Polar metabolites in human 786-M1A metastatic renal carcinoma cells compared with HK2 kidney epithelial cells

786-M1A is a metastatic derivative of the VHL-deficient clear cell renal carcinoma line 786-O, selected for its ability to metastasise in mice; HK2 is an immortalised, non-cancerous human proximal tubule line used as a reference. Both were grown in the plasma-like medium Plasmax, and polar metabolites were extracted in proportion to cell number and measured by HILIC LC-MS. The lines differ in origin, so the comparison reflects cell identity as a whole.

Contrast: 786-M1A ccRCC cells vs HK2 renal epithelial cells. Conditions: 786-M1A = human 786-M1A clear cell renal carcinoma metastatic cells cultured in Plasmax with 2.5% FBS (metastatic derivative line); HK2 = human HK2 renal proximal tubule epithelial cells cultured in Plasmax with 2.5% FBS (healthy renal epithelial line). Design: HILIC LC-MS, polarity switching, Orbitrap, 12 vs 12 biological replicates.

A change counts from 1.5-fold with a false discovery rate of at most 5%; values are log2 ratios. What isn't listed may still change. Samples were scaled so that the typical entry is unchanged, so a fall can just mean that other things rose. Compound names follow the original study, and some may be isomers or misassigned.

Of 162 compounds tested, 23 were higher and 35 lower in “786-M1A” than in “HK2”.

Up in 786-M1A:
AICAR: +4.0, 4/4 agree, q=9e-08; CAR 3:0;DC: +3.2, 12/12 agree, q=1e-12; Orotidine: +2.8, 12/12 agree, q=3e-18; Methylmalonylcarnitine or Succinylcarnitine: +2.6, 12/12 agree, q=1e-29; Deoxyribose 5-phosphate: +1.9, 12/12 agree, q=2e-16; Inositol: +1.8, 12/12 agree, q=1e-21; Cysteic acid: +1.8, 12/12 agree, q=4e-11; 2-Oxoglutaric acid: +1.5, 12/12 agree, q=4e-18; N-Acetylneuraminic acid: +1.4, 12/12 agree, q=2e-16; Taurine: +1.2, 12/12 agree, q=1e-24; IMP: +1.2, 12/12 agree, q=1e-11; Phosphoenolpyruvic acid: +1.2, 12/12 agree, q=4e-10; S-Adenosylmethionine: +1.1, 12/12 agree, q=5e-18; 2-Hydroxyglutaric acid: +1.1, 12/12 agree, q=2e-15; CAR 5:0: +1.1, 12/12 agree, q=2e-13; Aconitic acid: +1.1, 12/12 agree, q=1e-10; N-Acetylhexosamine phosphate: +1.0, 12/12 agree, q=3e-17; Hypotaurine: +1.0, 12/12 agree, q=2e-12; NADPH: +1.0, 12/12 agree, q=2e-09; UMP: +0.9, 12/12 agree, q=2e-13; CAR 18:0: +0.9, 10/12 agree, q=0.02; Glucose: +0.8, 9/12 agree, q=0.0003.
2-Phosphoglyceric acid or 3-Phosphoglyceric acid: +0.8, 12/12 agree, q=5e-10.

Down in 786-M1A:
N-Acetylaspartylglutamic acid: -8.1, 12/12 agree, q=6e-28; Phosphocreatine: -6.9, 12/12 agree, q=8e-26; Phosphoethanolamine: -6.0, 12/12 agree, q=1e-28; N-Acetylaspartic acid: -5.3, 12/12 agree, q=1e-30; Cystathionine: -3.4, 12/12 agree, q=6e-19; Gluconic acid: -2.6, 12/12 agree, q=2e-26; Glycine: -2.6, 12/12 agree, q=1e-26; Serine: -2.4, 12/12 agree, q=8e-26; CAR 14:0: -2.2, 12/12 agree, q=3e-10; CDP-ethanolamine: -2.1, 12/12 agree, q=1e-16.
S-(2-Succinyl)cysteine: -2.1, 12/12 agree, q=2e-12; 4-Hydroxyproline: -2.1, 12/12 agree, q=7e-22; N-Acetylarginine: -2.1, 12/12 agree, q=2e-13; N-Acetylglutamine: -1.8, 12/12 agree, q=1e-19; Threonine: -1.7, 12/12 agree, q=5e-24; CDP-choline: -1.7, 12/12 agree, q=6e-24; Asparagine: -1.6, 12/12 agree, q=8e-26; S-Succinylglutathione: -1.6, 12/12 agree, q=3e-22; N-Acetylglutamic acid: -1.6, 12/12 agree, q=6e-24; Alanine: -1.5, 12/12 agree, q=2e-22.
Phosphocholine: -1.5, 12/12 agree, q=8e-26; Ornithine: -1.3, 12/12 agree, q=8e-09; N-Acetylmethionine: -1.2, 12/12 agree, q=1e-22; beta-Alanine: -1.1, 12/12 agree, q=2e-21; Ophthalmic acid: -1.0, 12/12 agree, q=6e-19; 4-Guanidinobutanoic acid: -1.0, 12/12 agree, q=5e-08; dATP: -1.0, 12/12 agree, q=0.0002; Glutathione disulfide: -0.9, 12/12 agree, q=5e-15; gamma-Glutamylcysteine: -0.8, 12/12 agree, q=2e-09; Betaine: -0.8, 12/12 agree, q=8e-20.
4-Hydroxyphenyllactic acid: -0.8, 12/12 agree, q=4e-16; Methionine: -0.8, 12/12 agree, q=5e-15; Glycerophosphoethanolamine: -0.8, 12/12 agree, q=1e-15; Cysteinylglycine: -0.6, 12/12 agree, q=4e-16; N-Acetylserine: -0.6, 12/12 agree, q=8e-17.

N-acetylaspartylglutamate, phosphocreatine, phosphoethanolamine and N-acetylaspartate drop 40- to 265-fold relative to HK2, and serine, glycine and cystathionine are also lower. AICAR rises about 16-fold and orotidine about 7-fold, pointing to altered purine and pyrimidine synthesis. The 12 replicates per line come from three independent experiments, so they are repeated measurements of fewer biological replicates.